Bifunctional inhibitor/lipid-transfer protein/seed storage 2S albumin superfamily protein (At4g22485), Arabidopsis thaliana

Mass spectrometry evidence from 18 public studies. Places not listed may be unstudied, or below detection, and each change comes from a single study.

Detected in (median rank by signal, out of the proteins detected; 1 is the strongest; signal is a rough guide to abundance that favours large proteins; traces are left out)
- phyllosphere (Methylobacterium extorquens with Arabidopsis thaliana)  #110 of 2200 (1 study)
- leaf trichomes  #240 of 940 (1 study)
- rosette  #990 of 3200 (2 studies, 620 to 1400)
- root  #1300 of 4700 (2 studies, 680 to 1900)
- shoot  #1200 of 3100 (3 studies, 220 to 1400)
- seedling  #1700 of 5800 (4 studies, 740 to 2500)
- whole plant  #3900 of 6500 (3 studies, 380 to 5000)

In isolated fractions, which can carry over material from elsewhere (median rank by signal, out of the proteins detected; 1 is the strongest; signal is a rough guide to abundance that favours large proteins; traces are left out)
- rosette, apoplast  #230 of 780 (1 study)

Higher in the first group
- nitrogen starvation vs control with nitrogen, in atg5 knockout — Arabidopsis thaliana plants — 1.6x (n=4)
- nitrogen starvation vs control with nitrogen, in atg7 knockout — Arabidopsis thaliana plants — 1.9x (n=4)
- nitrogen starvation vs control with nitrogen, in atg8 nine-gene mutant — Arabidopsis thaliana plants — 1.8x (n=4)

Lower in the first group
- lincomycin vs untreated, in Col-0 — 6-day-old Arabidopsis thaliana Col-0 seedlings — 2.2x (n=3)
- carbon starvation vs control with carbon, in atg8 nine-gene mutant — Arabidopsis thaliana plants — 2.1x (n=4)

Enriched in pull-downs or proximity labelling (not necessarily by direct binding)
- HAKAI-GFP pull-down vs wild-type control — GFP-Trap pull-downs from crosslinked nuclei of 2-week-old Arabidopsis thaliana seedlings — quantified only in HAKAI-GFP (n=2)

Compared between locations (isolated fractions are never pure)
- purified trichomes vs trichome-depleted leaf — Arabidopsis thaliana — quantified only in Purified trichomes (n=4)